# PEBP4 Phosphatidylethanolamine binding protein 4, Sus scrofa

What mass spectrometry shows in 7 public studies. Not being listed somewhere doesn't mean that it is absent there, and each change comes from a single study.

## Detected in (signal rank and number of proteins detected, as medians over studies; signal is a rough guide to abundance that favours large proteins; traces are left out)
- sperm — no. 14 of 1700 (1 study)
- sperm — no. 31 of 1500 (2 studies, 27 to 35)
- fermented sausage (Sus scrofa with Lactococcus lactis) — no. 830 of 1900 (1 study)
- skeletal muscle — no. 1400 of 3000 (1 study)

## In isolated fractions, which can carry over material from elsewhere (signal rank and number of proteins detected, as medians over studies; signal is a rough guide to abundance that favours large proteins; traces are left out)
- seminal plasma, extracellular vesicles — no. 370 of 1800 (1 study)

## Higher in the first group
- 6 months vs 0 months old, large-body Lijiang pigs — longissimus dorsi muscle of large-body Lijiang pigs — 11-fold (n=3)
- 6 months vs 0 months old, small-body Lijiang pigs — longissimus dorsi muscle of small-body Lijiang pigs — 5.5-fold (n=3)

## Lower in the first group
- Duchenne muscular dystrophy model (DMD exon 52 deletion) vs wild type — skeletal muscle (tibialis cranialis) of 3.5-month-old pigs — 3.5-fold (n=3)